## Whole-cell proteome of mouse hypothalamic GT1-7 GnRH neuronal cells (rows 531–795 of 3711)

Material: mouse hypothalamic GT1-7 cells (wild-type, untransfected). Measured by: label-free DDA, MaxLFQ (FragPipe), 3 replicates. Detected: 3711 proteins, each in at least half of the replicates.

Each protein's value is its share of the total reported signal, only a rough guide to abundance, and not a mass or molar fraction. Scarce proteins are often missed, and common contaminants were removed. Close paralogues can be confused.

Spliceosome RNA helicase Ddx39b (Ddx39b): 0.037%; Holocytochrome c-type synthase (Hccs): 0.037%; Cytochrome b5 type B (Cyb5b): 0.037%; Vacuolar protein sorting-associated protein 35 (Vps35): 0.037%; Eukaryotic translation initiation factor 3 subunit B (Eif3b): 0.037%; Heterogeneous nuclear ribonucleoprotein U (Hnrnpu): 0.037%; Heterogeneous nuclear ribonucleoprotein Q (Syncrip): 0.037%; Calcium/calmodulin-dependent protein kinase type II subunit gamma (Camk2g): 0.037%.
Phosphatidylinositol-3-phosphatase SAC1 (Sacm1l): 0.037%; PDZ and LIM domain protein 5 (Pdlim5): 0.036%; ATP-citrate synthase (Acly): 0.036%; Arylsulfatase B (Arsb): 0.036%; 6-phosphogluconolactonase (Pgls): 0.036%; Putative hydrolase DDAH2 (Ddah2): 0.036%; Low molecular weight phosphotyrosine protein phosphatase (Acp1): 0.036%; Prolyl 4-hydroxylase subunit alpha-1 (P4ha1): 0.036%.
Dynein light chain roadblock-type 1 (Dynlrb1): 0.036%; Src substrate cortactin (Cttn): 0.036%; 6-phosphogluconate dehydrogenase, decarboxylating (Pgd): 0.036%; Succinate--CoA ligase [ADP/GDP-forming] subunit alpha, mitochondrial (Suclg1): 0.036%; MICOS complex subunit Mic60 (Immt): 0.036%; Mitochondrial carrier homolog 2 (Mtch2): 0.036%; Mitochondrial import inner membrane translocase subunit Tim13 (Timm13): 0.036%; Transmembrane emp24 domain-containing protein 9 (Tmed9): 0.036%.
Clathrin light chain B (Cltb): 0.036%; Peptidyl-prolyl cis-trans isomerase FKBP2 (Fkbp2): 0.036%; Small nuclear ribonucleoprotein-associated protein B (Snrpb): 0.036%; Cytochrome b-c1 complex subunit 6, mitochondrial (Uqcrh): 0.035%; Ras-related protein Rab-2A (Rab2a): 0.035%; Proteasome subunit beta type-8 (Psmb8): 0.035%; ATP-dependent RNA helicase DDX3X (Ddx3x): 0.035%; Cytosol aminopeptidase (Lap3): 0.035%.
Progonadoliberin-1 (Gnrh1): 0.035%; Eukaryotic translation initiation factor 3 subunit I (Eif3i): 0.035%; Dihydrofolate reductase (Dhfr): 0.035%; ATPase inhibitor, mitochondrial (Atp5if1): 0.035%; Cytochrome c1, heme protein, mitochondrial (Cyc1): 0.035%; Dihydrolipoyllysine-residue succinyltransferase component of 2-oxoglutarate dehydrogenase complex, mitochondrial (Dlst): 0.035%; Heterogeneous nuclear ribonucleoprotein M (Hnrnpm): 0.035%; UV excision repair protein RAD23 homolog B (Rad23b): 0.034%.
Sterol carrier protein 2 (Scp2): 0.034%; UDP-glucose:glycoprotein glucosyltransferase 1 (Uggt1): 0.034%; 26S proteasome non-ATPase regulatory subunit 13 (Psmd13): 0.034%; Phosphoserine aminotransferase (Psat1): 0.034%; N-acetylneuraminate-9-phosphate synthase (Nans): 0.034%; Coronin-1C (Coro1c): 0.034%; 26S proteasome non-ATPase regulatory subunit 14 (Psmd14): 0.034%; Myeloid-associated differentiation marker (Myadm): 0.034%.
Calcyclin-binding protein (Cacybp): 0.033%; Adapter Sh3bgrl (Sh3bgrl): 0.033%; Proteasome subunit beta type-3 (Psmb3): 0.033%; Heat shock protein 75 kDa, mitochondrial (Trap1): 0.033%; Carbonyl reductase [NADPH] 1 (Cbr1): 0.033%; Peptidyl-prolyl cis-trans isomerase D (Ppid): 0.033%; Electron transfer flavoprotein-ubiquinone oxidoreductase, mitochondrial (Etfdh): 0.033%; Syntaxin-12 (Stx12): 0.033%.
Charged multivesicular body protein 4b (Chmp4b): 0.033%; PRA1 family protein 3 (Arl6ip5): 0.032%; Eukaryotic translation initiation factor 2 subunit 2 (Eif2s2): 0.032%; Vesicle-associated membrane protein 3 (Vamp3): 0.032%; Serine/threonine-protein kinase PAK 2 (Pak2): 0.032%; Programmed cell death 6-interacting protein (Pdcd6ip): 0.032%; Inositol monophosphatase 1 (Impa1): 0.032%; Brain acid soluble protein 1 (Basp1): 0.032%.
26S proteasome regulatory subunit 10B (Psmc6): 0.032%; Small nuclear ribonucleoprotein Sm D2 (Snrpd2): 0.032%; Inorganic pyrophosphatase (Ppa1): 0.032%; CCHC-type zinc finger nucleic acid binding protein (Cnbp): 0.032%; Retinoid-inducible serine carboxypeptidase (Scpep1): 0.032%; NAD-dependent malic enzyme, mitochondrial (Me2): 0.032%; Programmed cell death protein 5 (Pdcd5): 0.032%; 26S proteasome regulatory subunit 6B (Psmc4): 0.032%.
Lysine--tRNA ligase (Kars1): 0.032%; Pyruvate carboxylase, mitochondrial (Pc): 0.032%; Glutathione S-transferase Mu 1 (Gstm1): 0.032%; Serine/arginine-rich splicing factor 6 (Srsf6): 0.031%; NADH dehydrogenase [ubiquinone] 1 beta subcomplex subunit 11, mitochondrial (Ndufb11): 0.031%; TAR DNA-binding protein 43 (Tardbp): 0.031%; SH3 domain-containing kinase-binding protein 1 (Sh3kbp1): 0.031%; Protein-L-isoaspartate(D-aspartate) O-methyltransferase (Pcmt1): 0.031%.
CDGSH iron-sulfur domain-containing protein 1 (Cisd1): 0.031%; Peptidyl-prolyl cis-trans isomerase FKBP3 (Fkbp3): 0.031%; Sodium/potassium-transporting ATPase subunit beta-1 (Atp1b1): 0.031%; Thioredoxin domain-containing protein 5 (Txndc5): 0.031%; Perilipin-3 (Plin3): 0.031%; Lysosomal alpha-glucosidase (Gaa): 0.031%; SERPINE1 mRNA-binding protein 1 (Serbp1): 0.031%; Dephospho-CoA kinase domain-containing protein (Dcakd): 0.031%.
Pyrroline-5-carboxylate reductase 2 (Pycr2): 0.031%; Mitochondrial import receptor subunit TOM70 (Tomm70): 0.031%; Reticulocalbin-2 (Rcn2): 0.031%; Serine/threonine-protein phosphatase PP1-alpha catalytic subunit (Ppp1ca): 0.031%; Eukaryotic translation initiation factor 4B (Eif4b): 0.03%; Heme oxygenase 2 (Hmox2): 0.03%; Neural cell adhesion molecule 1 (Ncam1): 0.03%; Vigilin (Hdlbp): 0.03%.
Casein kinase II subunit alpha (Csnk2a1): 0.03%; Integrin alpha-7 (Itga7): 0.03%; Small nuclear ribonucleoprotein Sm D1 (Snrpd1): 0.03%; Tubulin-specific chaperone A (Tbca): 0.03%; Ribosome-binding protein 1 (Rrbp1): 0.03%; ADP-ribosylation factor-like protein 8A (Arl8a): 0.03%; 26S proteasome non-ATPase regulatory subunit 7 (Psmd7): 0.03%; Cadherin-11 (Cdh11): 0.03%.
Lactadherin (Mfge8): 0.03%; Septin-9 (Septin9): 0.03%; Alcohol dehydrogenase class-3 (Adh5): 0.029%; 3-ketoacyl-CoA thiolase A, peroxisomal (Acaa1a): 0.029%; Bifunctional glutamate/proline--tRNA ligase (Eprs1): 0.029%; Bifunctional purine biosynthesis protein ATIC (Atic): 0.029%; NADPH--cytochrome P450 reductase (Por): 0.029%; cAMP-dependent protein kinase catalytic subunit alpha (Prkaca): 0.029%.
Cytochrome b-c1 complex subunit 8 (Uqcrq): 0.029%; SUMO-activating enzyme subunit 2 (Uba2): 0.029%; Medium-chain specific acyl-CoA dehydrogenase, mitochondrial (Acadm): 0.029%; AP-2 complex subunit mu (Ap2m1): 0.029%; LIM domain and actin-binding protein 1 (Lima1): 0.029%; Pyridoxal-dependent decarboxylase domain-containing protein 1 (Pdxdc1): 0.029%; RNA-binding protein FUS (Fus): 0.029%; Eukaryotic translation initiation factor 1 (Eif1): 0.029%.
Glia maturation factor beta (Gmfb): 0.029%; Legumain (Lgmn): 0.029%; Peptidyl-prolyl cis-trans isomerase FKBP9 (Fkbp9): 0.029%; Lamina-associated polypeptide 2, isoforms beta/delta/epsilon/gamma (Tmpo): 0.028%; Band 4.1-like protein 2 (Epb41l2): 0.028%; Nuclear autoantigenic sperm protein (Nasp): 0.028%; N-alpha-acetyltransferase 50 (Naa50): 0.028%; NADP-dependent malic enzyme (Me1): 0.028%.
Argininosuccinate synthase (Ass1): 0.028%; Eukaryotic translation initiation factor 3 subunit K (Eif3k): 0.028%; Mitochondrial adenyl nucleotide antiporter SLC25A24 (Slc25a24): 0.028%; C-1-tetrahydrofolate synthase, cytoplasmic (Mthfd1): 0.028%; Actin-related protein 2/3 complex subunit 2 (Arpc2): 0.028%; Hydroxyacylglutathione hydrolase, mitochondrial (Hagh): 0.028%; Eukaryotic translation initiation factor 4 gamma 1 (Eif4g1): 0.028%; Cytochrome b-c1 complex subunit 9 (Uqcr10): 0.028%.
26S proteasome non-ATPase regulatory subunit 8 (Psmd8): 0.028%; Ribose-phosphate pyrophosphokinase 1 (Prps1): 0.028%; Membrane-associated progesterone receptor component 2 (Pgrmc2): 0.028%; Ragulator complex protein LAMTOR5 (Lamtor5): 0.028%; Atlastin-3 (Atl3): 0.028%; Coatomer subunit delta (Arcn1): 0.028%; Small nuclear ribonucleoprotein Sm D3 (Snrpd3): 0.027%; Serine/threonine-protein kinase Nek9 (Nek9): 0.027%.
Septin-2 (Septin2): 0.027%; Lysosome membrane protein 2 (Scarb2): 0.027%; Staphylococcal nuclease domain-containing protein 1 (Snd1): 0.027%; Endophilin-A2 (Sh3gl1): 0.027%; Metaxin-1 (Mtx1): 0.027%; m7GpppX diphosphatase (Dcps): 0.027%; Ubiquitin carboxyl-terminal hydrolase 5 (Usp5): 0.027%; PEST proteolytic signal-containing nuclear protein (Pcnp): 0.027%.
Cysteine and glycine-rich protein 1 (Csrp1): 0.027%; ATP-dependent 6-phosphofructokinase, muscle type (Pfkm): 0.027%; Protein canopy homolog 3 (Cnpy3): 0.027%; 26S proteasome regulatory subunit 6A (Psmc3): 0.027%; NAD(P) transhydrogenase, mitochondrial (Nnt): 0.027%; Prolow-density lipoprotein receptor-related protein 1 (Lrp1): 0.027%; Dynactin subunit 2 (Dctn2): 0.027%; Trifunctional purine biosynthetic protein adenosine-3 (Gart): 0.027%.
Serine/threonine-protein phosphatase 2A catalytic subunit beta isoform (Ppp2cb): 0.027%; Valine--tRNA ligase (Vars1): 0.027%; Prefoldin subunit 2 (Pfdn2): 0.027%; Neuroplastin (Nptn): 0.027%; Sideroflexin-3 (Sfxn3): 0.027%; Glutamate--cysteine ligase regulatory subunit (Gclm): 0.027%; Laminin subunit beta-2 (Lamb2): 0.027%; DnaJ homolog subfamily A member 1 (Dnaja1): 0.027%.
Renin receptor (Atp6ap2): 0.027%; AP-2 complex subunit beta (Ap2b1): 0.027%; NADH dehydrogenase [ubiquinone] 1 beta subcomplex subunit 4 (Ndufb4): 0.027%; Glycogen phosphorylase, brain form (Pygb): 0.027%; Receptor expression-enhancing protein 5 (Reep5): 0.026%; Lipoma-preferred partner homolog (Lpp): 0.026%; Serine/arginine-rich splicing factor 3 (Srsf3): 0.026%; Ribosome maturation protein SBDS (Sbds): 0.026%.
Coatomer subunit beta (Copb1): 0.026%; Serpin B6 (Serpinb6): 0.026%; Endoplasmic reticulum-Golgi intermediate compartment protein 1 (Ergic1): 0.026%; RNA-binding protein EWS (Ewsr1): 0.026%; SPARC (Sparc): 0.026%; Dual specificity mitogen-activated protein kinase kinase 1 (Map2k1): 0.026%; High affinity choline transporter 1 (Slc5a7): 0.026%; CD81 antigen (Cd81): 0.026%.
Prefoldin subunit 3 (Vbp1): 0.026%; ERO1-like protein alpha (Ero1a): 0.026%; Ubiquitin-like protein 4A (Ubl4a): 0.026%; Platelet-activating factor acetylhydrolase IB subunit alpha1 (Pafah1b3): 0.026%; Glycine--tRNA ligase (Gars1): 0.026%; MARCKS-related protein (Marcksl1): 0.026%; Very-long-chain enoyl-CoA reductase (Tecr): 0.026%; Spectrin alpha chain, non-erythrocytic 1 (Sptan1): 0.026%.
Lactoylglutathione lyase (Glo1): 0.026%; Bleomycin hydrolase (Blmh): 0.026%; Flavin reductase (NADPH) (Blvrb): 0.026%; Nuclear migration protein nudC (Nudc): 0.026%; Apoptosis inhibitor 5 (Api5): 0.026%; Large neutral amino acids transporter small subunit 1 (Slc7a5): 0.026%; Syntaxin-7 (Stx7): 0.026%; Golgi apparatus protein 1 (Glg1): 0.026%.
Aminoacyl tRNA synthase complex-interacting multifunctional protein 1 (Aimp1): 0.026%; Heme oxygenase 1 (Hmox1): 0.026%; Dynamin-1-like protein (Dnm1l): 0.026%; SUMO-activating enzyme subunit 1 (Sae1): 0.026%; Prostaglandin G/H synthase 1 (Ptgs1): 0.026%; Ferritin heavy chain (Fth1): 0.026%; MICOS complex subunit Mic19 (Chchd3): 0.025%; NPC intracellular cholesterol transporter 1 (Npc1): 0.025%.
Eukaryotic translation initiation factor 3 subunit C (Eif3c): 0.025%; Ubiquitin carboxyl-terminal hydrolase 14 (Usp14): 0.025%; Tumor protein D54 (Tpd52l2): 0.025%; Glutaredoxin-3 (Glrx3): 0.025%; NADH dehydrogenase [ubiquinone] iron-sulfur protein 6, mitochondrial (Ndufs6): 0.025%; Farnesyl pyrophosphate synthase (Fdps): 0.025%; Acid ceramidase (Asah1): 0.025%; Endophilin-B1 (Sh3glb1): 0.025%.
Mitochondrial import receptor subunit TOM5 homolog (Tomm5): 0.025%; Protein dpy-30 homolog (Dpy30): 0.025%; Calpain-2 catalytic subunit (Capn2): 0.025%; Coatomer subunit alpha (Copa): 0.025%; Copine-2 (Cpne2): 0.025%; Eukaryotic translation initiation factor 3 subunit F (Eif3f): 0.025%; Endoplasmic reticulum membrane protein complex subunit 7 (Emc7): 0.025%; ATP synthase F(0) complex subunit k, mitochondrial (Atp5mk): 0.025%.
Adenosine 5'-monophosphoramidase HINT2 (Hint2): 0.025%; Cysteine--tRNA ligase, cytoplasmic (Cars1): 0.025%; Eukaryotic translation initiation factor 3 subunit A (Eif3a): 0.025%; Acetyl-CoA acetyltransferase, cytosolic (Acat2): 0.025%; Haloacid dehalogenase-like hydrolase domain-containing protein 2 (Hdhd2): 0.025%; Replication protein A 32 kDa subunit (Rpa2): 0.025%; 26S proteasome regulatory subunit 8 (Psmc5): 0.025%; Serine/threonine-protein kinase 3 (Stk3): 0.025%.
Kinesin-1 heavy chain (Kif5b): 0.025%; Cytoplasmic dynein 1 intermediate chain 2 (Dync1i2): 0.024%; Actin-related protein 2/3 complex subunit 4 (Arpc4): 0.024%; Large ribosomal subunit protein bL12m (Mrpl12): 0.024%; Protein YIPF5 (Yipf5): 0.024%; Reactive oxygen species modulator 1 (Romo1): 0.024%; Obg-like ATPase 1 (Ola1): 0.024%; Proteasome activator complex subunit 2 (Psme2): 0.024%.
Tissue factor (F3): 0.024%; NADH dehydrogenase [ubiquinone] 1 beta subcomplex subunit 5, mitochondrial (Ndufb5): 0.024%; Ubiquitin thioesterase OTUB1 (Otub1): 0.024%; F-actin-capping protein subunit alpha-2 (Capza2): 0.024%; NEDD8-conjugating enzyme Ubc12 (Ube2m): 0.024%; Isovaleryl-CoA dehydrogenase, mitochondrial (Ivd): 0.024%; Platelet-activating factor acetylhydrolase IB subunit beta (Pafah1b1): 0.024%; Eukaryotic translation initiation factor 5 (Eif5): 0.024%.
Procollagen-lysine,2-oxoglutarate 5-dioxygenase 1 (Plod1): 0.024%; Monofunctional C1-tetrahydrofolate synthase, mitochondrial (Mthfd1l): 0.024%; Replication protein A 70 kDa DNA-binding subunit (Rpa1): 0.024%; Coactosin-like protein (Cotl1): 0.024%; Importin-5 (Ipo5): 0.024%; Very-long-chain 3-oxoacyl-CoA reductase (Hsd17b12): 0.024%; Methionine--tRNA ligase, cytoplasmic (Mars1): 0.024%; Caspase-3 (Casp3): 0.024%.
NADH dehydrogenase [ubiquinone] 1 alpha subcomplex subunit 5 (Ndufa5): 0.024%; AP-2 complex subunit alpha-2 (Ap2a2): 0.024%; 28 kDa heat- and acid-stable phosphoprotein (Pdap1): 0.024%; Catenin delta-1 (Ctnnd1): 0.024%; Protein PBDC1 (Pbdc1): 0.023%; Exportin-1 (Xpo1): 0.023%; Cation-dependent mannose-6-phosphate receptor (M6pr): 0.023%; Splicing factor 1 (Sf1): 0.023%.
Protein phosphatase inhibitor 2 (Ppp1r2): 0.023%.